Pseudomonas aeruginosa pmrA – Response regulator protein PmrA [Q9HV32]

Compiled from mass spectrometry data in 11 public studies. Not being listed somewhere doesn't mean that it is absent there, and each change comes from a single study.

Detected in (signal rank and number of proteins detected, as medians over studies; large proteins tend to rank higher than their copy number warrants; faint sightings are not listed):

cultured cells	#1500 of 2800 (9 studies, middle half 950 to 2100)
cultured cells (Pseudomonas aeruginosa with Pseudomonas phage WCHPA-P1)	#2000 of 3400 (1 study)

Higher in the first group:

24 h biofilms of Pseudomonas aeruginosa clinical isolate (parent strain) | chlorhexidine-adapted strain vs parent strain | 22x (n=3)
Pseudomonas aeruginosa UCBPP-PA14 cells in MOPS minimal medium | nutrient-replete growth vs 48 h nitrogen starvation | 1.6x (n=4)

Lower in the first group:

Pseudomonas aeruginosa clinical isolate LESB58 grown in cation-adjusted Mueller-Hinton broth | carbenicillin (4 h) vs untreated 4 h control | 2.9x (n=4)